Title: Staphylococcus aureus Putative glutamyl aminopeptidase (SAUSA300_1261)

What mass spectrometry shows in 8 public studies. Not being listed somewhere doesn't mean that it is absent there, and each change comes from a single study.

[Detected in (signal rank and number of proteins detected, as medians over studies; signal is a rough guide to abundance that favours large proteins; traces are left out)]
cultured cells | no. 470 of 1400 (7 studies, 290 to 600)

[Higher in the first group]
secreted proteins (TCA-precipitated culture supernatant) of Staphylococcus aureus USA300 LAC grown in TSB for 15 h; xdrA mutant vs wild type, stationary phase (15 h): 2.5-fold (n=3)
cells of Staphylococcus aureus USA300 LAC grown in TSB; 6 h vs 3 h of growth: 1.5-fold (n=4)
cells of Staphylococcus aureus USA300 LAC grown in TSB; 16 h vs 3 h of growth: 2.5-fold (n=4)
Staphylococcus aureus JE2 (MRSA) cultures grown on agar; growth on bovine serum vs growth on BHI: 1.6-fold (n=5)

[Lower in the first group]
Staphylococcus aureus USA300 LAC wild-type cells grown in TSB; 500 µM 2,2-dipyridyl (6 h) vs untreated: 1.8-fold (n=3)
Staphylococcus aureus JE2 (MRSA) cultures grown on agar; growth in milk vs growth on BHI: 1.8-fold (n=5)
Staphylococcus aureus JE2 (MRSA) cultures grown on agar; growth in milk vs growth on bovine serum: 2.8-fold (n=5)